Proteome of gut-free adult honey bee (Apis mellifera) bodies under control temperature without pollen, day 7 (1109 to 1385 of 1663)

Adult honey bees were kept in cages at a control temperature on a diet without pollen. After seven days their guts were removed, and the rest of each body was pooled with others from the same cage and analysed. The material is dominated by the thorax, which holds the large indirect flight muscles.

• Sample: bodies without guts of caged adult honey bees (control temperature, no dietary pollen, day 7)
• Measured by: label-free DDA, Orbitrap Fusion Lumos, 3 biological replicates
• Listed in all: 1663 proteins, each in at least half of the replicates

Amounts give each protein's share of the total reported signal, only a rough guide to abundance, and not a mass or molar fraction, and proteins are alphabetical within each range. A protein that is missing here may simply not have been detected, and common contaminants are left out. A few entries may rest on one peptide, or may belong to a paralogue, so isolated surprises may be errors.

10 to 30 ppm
Gene name	Protein id	Protein
100577661	A0A7M7GBB9	Uncharacterized protein LOC100577661
100578218	A0A7M7SRW1	NADH dehydrogenase [ubiquinone] 1 alpha subcomplex assembly factor 2
102656587	A0A7M7IL53	small monomeric GTPase
408352	A0A7M7GU89	Elongation factor Ts, mitochondrial
408569	A0A7M7R525	Mitochondrial import inner membrane translocase subunit TIM50
408643	A0A7M7R4Q1	Uncharacterized protein LOC408643 isoform X1
408968	A0A7M7LRM9	Holocytochrome c-type synthase
408979	A0A7M7R362	Eukaryotic translation initiation factor 5
409011	A0A7M7GSV3	ATP-dependent Clp protease proteolytic subunit
409191	A0A7M7GWB3	SUMO-activating enzyme subunit
409201	A0A7M7R705	palmitoyl-protein hydrolase
409397	A0A7M7R3M1	Signal peptidase complex catalytic subunit SEC11
409609	A0A7M7R3T3	26S proteasome non-ATPase regulatory subunit 4
409756	A0A7M7GWN7	vesicle-fusing ATPase
410856	A0A7M7GVS9	Small ribosomal subunit protein mS29
411103	A0A7M7GVC3	Small ribosomal subunit protein uS5m
411533	A0A7M7R552	Alpha-2-macroglobulin receptor-associated protein
411857	A0A7M7R8K2	Charged multivesicular body protein 4b
411923	A0A7M7R7B2	Alanine--tRNA ligase
412015	A0A7M7H5F5	6-pyruvoyl tetrahydrobiopterin synthase
412111	A0A7M7GQV2	Vigilin
412484	A0A7M6UD74	Peptidoglycan-recognition protein
412708	A0A7M7RA22	Calcyclin-binding protein
412722	A0A7M7IGN5	Protein singed
413280	A0A7M7IGS2	Acidic leucine-rich nuclear phosphoprotein 32 family member A isoform X1
413749	A0A7M7LMV8	Serine protease inhibitor 88Ea isoform X1
550834	A0A7M7TFK9	Small ubiquitin-related modifier
551201	A0A7M7R7H1	Protein SGT1 homolog isoform X1
551524	A0A7M7TFV4	Zinc carboxypeptidase A 1
551528	A0A7M7IHY4	Thymosin beta isoform X1
551660	A0A7M7RA52	NADH dehydrogenase [ubiquinone] 1 beta subcomplex subunit 8, mitochondrial
551837	A0A7M7H593	long-chain-fatty-acid--CoA ligase
551950	A0A7M7TFY4	Guanine nucleotide-binding protein subunit beta-2
552084	A0A7M7G9U2	coproporphyrinogen oxidase
552381	A0A7M7RD50	alpha-glucosidase
552807	A0A7M7R9P1	Probable prefoldin subunit 6
552838	A0A7M7GUQ5	26S proteasome non-ATPase regulatory subunit 8
724125	A0A7M7GR82	28S ribosomal protein S7, mitochondrial isoform X1
724328	A0A7M7FYT4	Arrestin domain-containing protein 17
724341	A0A7M7LSQ8	Endoplasmic reticulum resident protein 29
724382	A0A7M7LIA2	Protein obstructor-E
724493	A0A7M7FXV7	Uncharacterized protein LOC724493 isoform X1
725501	A0A7M7GLD1	Protein N-terminal glutamine amidohydrolase
725669	A0A7M7FYV2	Large ribosomal subunit protein mL64
725881	A0A7M7H4Z2	Uncharacterized protein LOC725881
726040	A0A7M7LIF8	4-coumarate--CoA ligase 1 isoform X1
726061	A0A7M7GBH7	Mitochondrial import inner membrane translocase subunit
726463	A0A7M7G8M1	Inositol-1-monophosphatase
726789	A0A7M7FZ96	40S ribosomal protein S26
LOC100577575	A0A7M7MMQ8	Small ribosomal subunit protein uS15m
LOC100577783	A0A7M7GR09	Protein Skeletor, isoforms B/C isoform X1
LOC100578311	A0A7M7GQQ6	UMP-CMP kinase
LOC102656594	A0A7M7GU45	Uncharacterized protein LOC102656594
LOC113218582	A0A7M7MYX9	28S ribosomal protein S9, mitochondrial-like
LOC406097	A0A7M7MS21	Integrin beta
LOC408288	A0A7M7GTY4	Isovaleryl-CoA dehydrogenase, mitochondrial
LOC409187	A0A7M7R3E4	MD-2-related lipid-recognition protein
LOC409886	A0A7M7H5U0	Protein Mo25 isoform X1
LOC410026	A0A7M7GBG3	26S proteasome regulatory subunit 6B
LOC410216	A0A7M7R7I1	Reticulocalbin-3
LOC410484	A0A7M7R4I7	Trehalase
LOC412382	A0A7M7TFC2	Amino acid transporter
LOC412554	A0A7M7R5U1	Transmembrane emp24 domain-containing protein eca
LOC413029	A0A7M7MMU6	non-specific serine/threonine protein kinase
LOC550695	A0A7M7KYL4	carnitine O-palmitoyltransferase
LOC550818	A0A7M7ILG7	Guanine nucleotide-binding protein subunit alpha
LOC551284	A0A7M7GSK6	COP9 signalosome complex subunit 4
LOC551313	A0A7M7RBX0	Calcineurin subunit B type 2
LOC551628	A0A7M7H2N3	Protein borderless isoform X1
LOC551952	A0A7M7R8D1	N-acetylglucosamine-6-phosphate deacetylase
LOC551973	A0A7M7IIC5	Cleavage and polyadenylation specificity factor subunit 6
LOC552015	A0A7M7GUW8	ATPase N2B
LOC552843	A0A7M7RDU4	Uncharacterized protein LOC552843
LOC724192	A0A7M7FXL2	Titin
LOC725150	A0A7M7GW75	Uncharacterized protein LOC725150
LOC725362	A0A7M7L4H3	type I protein arginine methyltransferase
LOC725548	A0A7M7L1B9	Protein FAM151B isoform X1
LOC725899	A0A7M7H421	Alpha-galactosidase
LOC726500	A0A7M7MLU6	Eukaryotic translation initiation factor 2 subunit 1
LOC727037	A0A7M7IL88	phospholipase A1
LOC727210	A0A7M7MN42	Single-stranded DNA-binding protein, mitochondrial
Obp4	A0A7M6UQF8	Odorant binding protein 4 precursor
Pkc	A0A7M6UV25	Protein kinase C

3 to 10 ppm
Gene	Accession	Description
100576140	A0A7M7G9U0	Uncharacterized protein LOC100576140
100577378	A0A7M7GRZ4	Galactokinase
107963960	A0A7M7GYX0	Transcription elongation factor
107964437	A0A7M7IFU5	THAP domain-containing protein 4
406096	A0A7M7SRQ9	inositol-polyphosphate 5-phosphatase
408308	A0A7M7R4A5	Coiled-coil-helix-coiled-coil-helix domain-containing protein 10, mitochondrial
408355	A0A7M7R4G2	Beta-lactamase-like protein 2 homolog
408365	A0A7M7TEU1	Uncharacterized protein LOC408365 isoform X2
408493	A0A7M7R2Q4	Uncharacterized protein LOC408493
408509	A0A7M7GQN8	Glutamate decarboxylase 1
408693	A0A7M7IEB6	Epidermal growth factor receptor kinase substrate 8-like protein 1 isoform X1
408966	A0A7M7GWN2	DnaJ homolog subfamily B member 6 isoform X2
409224	A0A7M6UVP7	5-demethoxyubiquinone hydroxylase, mitochondrial
409276	A0A7M7GS85	Phosphatidylinositol 5-phosphate 4-kinase type-2 beta isoform X1
409424	A0A7M7GKI6	Solute carrier family 2, facilitated glucose transporter member 1 isoform X5
409487	A0A7M7R3N9	Glutamine-dependent NAD(+) synthetase
409529	A0A7M7R6A7	Ras-like protein 2 isoform X1
409708	A0A7M7IFB4	Glucosylceramidase
409712	A0A7M7R3X8	Short/branched chain specific acyl-CoA dehydrogenase, mitochondrial
409842	A0A7M7GTK4	Eukaryotic translation initiation factor 3 subunit M
409918	A0A7M7R447	Cullin-associated NEDD8-dissociated protein 1 isoform X1
410054	A0A7M7GRK2	Ubiquilin-like protein
410098	A0A7M7R3Z1	WD repeat and FYVE domain-containing protein 2
410148	A0A7M7R4H0	Carboxypeptidase Q
410373	A0A7M7R6M7	Leucine-rich repeat-containing protein 15
410376	A0A7M7R6B6	Large ribosomal subunit protein mL62
410414	A0A7M7R7N9	116 kDa U5 small nuclear ribonucleoprotein component
410727	A0A7M7LSP1	Large ribosomal subunit protein mL38
410916	A0A7M7GX04	Translocation protein SEC62
411045	A0A7M7LMH0	glutathione transferase
411088	A0A7M7IFE2	Probable maleylacetoacetate isomerase 2
411147	A0A7M7R6R9	AP-2 complex subunit alpha
411182	A0A7M7GJQ5	Ubiquitin-protein ligase E3A
411591	A0A7M7GXW5	Diphthine--ammonia ligase
411778	A0A7M7R8I1	RNA-binding protein 8A
411899	A0A7M6UV61	Gram-negative bacteria-binding protein 1-2 precursor
411936	A0A7M7R7G8	Prefoldin subunit 5
411955	A0A7M7GSU8	Uncharacterized protein LOC411955 isoform X1
412154	A0A7M7TFB1	oligopeptidase A
412189	A0A7M7R617	Phosphopantothenoylcysteine decarboxylase
412267	A0A7M7TFG5	Dynactin subunit 2
412549	A0A7M7R639	Large ribosomal subunit protein bL17m
412666	A0A7M7GAN8	Serine/threonine-protein phosphatase PGAM5, mitochondrial
412710	A0A7M7R940	Trafficking protein particle complex subunit
413239	A0A7M7R848	Vacuolar protein sorting-associated protein 26
413735	A0A7M7R8P5	GCS light chain
413875	A0A7M7GB39	Large ribosomal subunit protein eL31
414035	A0A7M7R7G1	Lachesin isoform X1
550726	A0A7M7R7B7	Defective in cullin neddylation protein
550981	A0A7M7GS30	Coatomer subunit zeta
551158	A0A7M7RAE9	28S ribosomal protein S17, mitochondrial
551189	A0A7M7MSP5	Farnesyl pyrophosphate synthase
551224	A0A7M7GXU2	Aminopeptidase
551242	A0A7M7R7I8	Eukaryotic translation initiation factor 3 subunit E
551250	A0A7M7R9P8	Microsomal triglyceride transfer protein large subunit
551438	A0A7M7TFU6	Beta-centractin
551535	A0A7M7R7V2	Ero1-like protein
551554	A0A7M7TFV6	Ras-related protein Rac1
551557	A0A7M7GW51	Uncharacterized protein LOC551557
551584	A0A7M7RC65	Small ribosomal subunit protein bS6m
551720	A0A7M7R8L7	Activator of 90 kDa heat shock protein ATPase homolog 1
551805	A0A7M7RAV8	Phospholipase B1, membrane-associated
551812	A0A7M7LR57	tRNA-5-taurinomethyluridine 2-sulfurtransferase
551847	A0A7M7GRS1	N-acetyl-D-glucosamine kinase
551854	A0A7M7H0M3	Serine/threonine-protein phosphatase 5
551893	A0A7M7RB62	Prefoldin subunit 3
551992	A0A7M7TFY8	rRNA 2'-O-methyltransferase fibrillarin
552263	A0A7M7R931	Ubiquitin thioesterase OTU
552324	A0A7M7R8P2	Ubiquitin carboxyl-terminal hydrolase
552346	A0A7M7TFV7	Coatomer subunit delta
552447	A0A7M7TFW3	Clavesin-2
552528	A0A7M7GLQ3	Calnexin isoform X2
552600	A0A7M7R9F4	GILT-like protein 1
552650	A0A7M7RBW5	Uncharacterized protein LOC552650
724263	A0A7M7LME3	Large ribosomal subunit protein mL51
724264	A0A7M7FYR5	NADH dehydrogenase [ubiquinone] 1 alpha subcomplex subunit 7
724532	A0A7M7FXK5	Eukaryotic translation initiation factor 4C
724533	A0A7M7GTZ2	Small nuclear ribonucleoprotein Sm D3
724536	A0A7M7LIA9	Uncharacterized protein LOC724536
724665	A0A7M7FYZ3	Protein SET isoform X1
725099	A0A7M7GSC6	Spermidine synthase
725146	A0A7M7FYX1	very-long-chain enoyl-CoA reductase
725258	A0A7M7IIC0	Very-long-chain 3-oxoacyl-CoA reductase
725550	A0A7M7FYK8	Proteasome activator complex subunit 4A
725626	A0A7M7GWU1	RNA-binding protein squid
725665	A0A7M7GW69	5-oxoprolinase isoform X1
725817	A0A7M7FYR1	Diphosphomevalonate decarboxylase
726030	A0A7M7LMR3	Transmembrane protein 214-A
726081	A0A7M7FYV5	Mitochondrial import receptor subunit TOM70
726176	A0A7M7IH63	Dynein light chain roadblock
726178	A0A7M7M5V9	Hrp65 protein isoform X1
726205	A0A7M7G9Z0	Inosine triphosphate pyrophosphatase
726301	A0A7M7FZ01	Actin-related protein 2/3 complex subunit 4
727061	A0A7M6UD13	COX assembly mitochondrial protein
727110	A0A7M7FZD8	Major royal jelly protein 1
727599	A0A7M7G3F2	NADH dehydrogenase [ubiquinone] iron-sulfur protein 4, mitochondrial
ATP6	A0A0B5HNG7	ATP synthase subunit a
Camkii	A0A7M7L8N7	calcium/calmodulin-dependent protein kinase
Cpap3-b	A0A7M6UVG4	Cuticular protein analogous to peritrophins 3-B precursor
CYTB	A0A7G7MZ11	Cytochrome b
Eaat-2	Q9XZJ1	Amino acid transporter
Jhe	Q76LA5	Carboxylic ester hydrolase
LOC100576270	A0A7M7GBQ0	2-iminobutanoate/2-iminopropanoate deaminase isoform X1
LOC100577823	A0A7M7M5Q9	Uncharacterized protein LOC100577823 isoform X1
LOC100578005	A0A7M7GFA0	Nucleolar protein 56
LOC102653955	A0A7M7L1D6	Protein NDUFAF4 homolog
LOC102656263	A0A7M7GT09	Protein farnesyltransferase subunit beta
LOC107964006	A0A7M7L4F0	Uncharacterized protein LOC107964006
LOC107964089	A0A7M7SSA9	Aquaporin
LOC107964404	A0A7M7L3M2	Protein phosphatase 1B isoform X1
LOC107964838	A0A7M7IH03	Probable uridine nucleosidase 2
LOC113218580	A0A7M7MU64	Small ribosomal subunit protein mS39
LOC406114	A0A7M6W876	Alpha-amylase
LOC408622	A0A7M7R7N6	phenylalanine 4-monooxygenase
LOC408817	A0A7M7LMH6	Alanine--glyoxylate aminotransferase 2-like
LOC408826	A0A7M7L4E2	Dystroglycan 1
LOC408850	A0A7M7L979	Pre-mRNA-processing factor 39
LOC408874	A0A7M7MKK8	chitinase
LOC408889	A0A7M7L5F7	Large proline-rich protein BAG6
LOC408934	A0A7M7MH95	Choline O-acetyltransferase
LOC408982	A0A7M7GV04	Calcineurin B homologous protein 1
LOC409026	A0A7M7R370	Transmembrane emp24 domain-containing protein bai
LOC409203	A0A7M7GTT7	UDP-glucuronosyltransferase
LOC409219	A0A7M7GWM3	Phospholipase A-2-activating protein
LOC409332	A0A7M7MQF9	Ubiquitin carboxyl-terminal hydrolase 7
LOC409655	A0A7M7MWH8	Uncharacterized protein LOC409655 isoform X1
LOC409670	A0A7M7LQT1	Protein tyrosine phosphatase type IVA 1 isoform X3
LOC409748	A0A7M7IR34	Protein kinase C and casein kinase substrate in neurons protein 2 isoform X1
LOC409833	A0A7M7R769	peptide chain release factor N(5)-glutamine methyltransferase
LOC409893	A0A7M7IF57	Protein alan shepard
LOC409956	A0A7M7GKH6	Uncharacterized protein LOC409956
LOC410177	A0A7M7GZW8	Phosphatidylglycerophosphatase and protein-tyrosine phosphatase 1
LOC410734	A0A7M7R506	Glucose dehydrogenase
LOC411163	A0A7M7R4W1	N-alpha-acetyltransferase 15, NatA auxiliary subunit
LOC411188	A0A7M7TFA8	L-lactate dehydrogenase
LOC411392	A0A7M7MM38	N(4)-(beta-N-acetylglucosaminyl)-L-asparaginase
LOC411473	A0A7M7R5J0	Carnitine O-palmitoyltransferase 2, mitochondrial
LOC411734	A0A7M7GUB1	Valine--tRNA ligase
LOC411969	A0A7M7GYP7	Heterogeneous nuclear ribonucleoprotein M isoform X1
LOC411983	D9MX52	Fatty acyl-CoA reductase
LOC412817	A0A7M7R607	Importin-4
LOC412924	A0A7M7IGK8	Protein ROP isoform X1
LOC413433	A0A7M7L6C8	Protein lingerer isoform X1
LOC414011	A0A7M7L5B0	Mitochondrial glutamate carrier 2
LOC414042	A0A7M7KZW4	Thioredoxin-related transmembrane protein 1
LOC550903	A0A7M7R9W5	Probable arginine--tRNA ligase, cytoplasmic
LOC551088	A0A7M7RBK8	Asparagine--tRNA ligase, cytoplasmic
LOC551296	A0A7M7H1D4	UPF0160 protein MYG1, mitochondrial isoform X1
LOC551379	A0A7M7SQT3	folate gamma-glutamyl hydrolase
LOC551661	A0A7M7R7T4	Uncharacterized protein LOC551661
LOC551758	A0A7M7GWM8	Arylsulfatase B isoform X1
LOC551760	A0A7M7R820	omega-amidase
LOC551761	A0A7M7RA90	Alpha-tocopherol transfer protein-like
LOC551857	A0A7M7M5A8	Sepiapterin reductase
LOC551959	A0A7M7RAF3	Uncharacterized protein LOC551959
LOC552290	A0A7M7MM86	Serine/threonine-protein phosphatase
LOC552314	A0A7M7R8E9	glutathione transferase
LOC552428	A0A7M7TFW2	Uncharacterized protein LOC552428
LOC552446	A0A7M7R8S8	Collagen alpha-1(I) chain
LOC552482	A0A7M7GAI2	Protoporphyrinogen oxidase
LOC552545	A0A7M7L2D6	Division abnormally delayed protein isoform X1
LOC552657	A0A7M7L4R3	Phosphoribosylformylglycinamidine synthase
LOC552734	A0A7M7RBC3	Poly(U)-specific endoribonuclease homolog
LOC552844	A0A7M7RC93	Complexin isoform X1
LOC724211	A0A7M7FYK6	Cytochrome P450 9e2
LOC724455	A0A7M7L7Y5	T-complex protein 11-like protein 1 isoform X1
LOC725057	A0A7M7MM85	Coatomer subunit beta
LOC725097	A0A7M7L398	Uncharacterized protein LOC725097 isoform X1
LOC725122	A0A7M7IGK1	Uncharacterized protein LOC725122 isoform X2
LOC725201	A0A7M7FZ82	Large ribosomal subunit protein bL21m
LOC725343	A0A7M7MX03	Alkylglycerone-phosphate synthase
LOC725547	A0A7M7L6H3	Extensin
LOC725555	A0A7M7L666	Eukaryotic peptide chain release factor subunit 1
LOC725661	A0A7M7G858	Uncharacterized protein LOC725661
LOC725675	A0A7M7GU48	Tetratricopeptide repeat protein 19 homolog, mitochondrial-like
LOC725909	A0A7M7L518	cysteine--tRNA ligase
LOC725976	A0A7M7INY7	peptidylprolyl isomerase
LOC726000	A0A7M7FZT1	28S ribosomal protein S22, mitochondrial
LOC726252	A0A7M7GQX0	Titin isoform X1
LOC726341	A0A7M7IIX4	Ubiquinol-cytochrome-c reductase complex assembly factor 1
LOC726620	A0A7M7L6B0	Transcription factor BTF3
LOC726759	A0A7M7IJC3	Partitioning defective 3 homolog
LOC726991	A0A7M7SQI4	Kinesin light chain
LOC727227	A0A7M7MKR6	Epidermal growth factor receptor substrate 15-like 1 isoform X1
LOC727232	A0A7M7GSW7	Uncharacterized protein LOC727232 isoform X1
LOC727243	A0A7M7G911	Uncharacterized protein LOC727243
LOC727333	A0A7M7MGM9	Acyl-CoA Delta(11) desaturase
LOC727408	A0A7M7G0F9	Slit homolog 1 protein isoform X1
LOC727596	A0A7M7LN38	Malectin
ND3	A0A0S2LSJ8	NADH-ubiquinone oxidoreductase chain 3
Q8N0N7	Q8N0N7	Alpha-amylase
Syt1	C0K3M9	Synaptotagmin 1
Tg	A0A7M7L482	protein-glutamine gamma-glutamyltransferase
uzip	A0A7M6UV19	Anarchy 1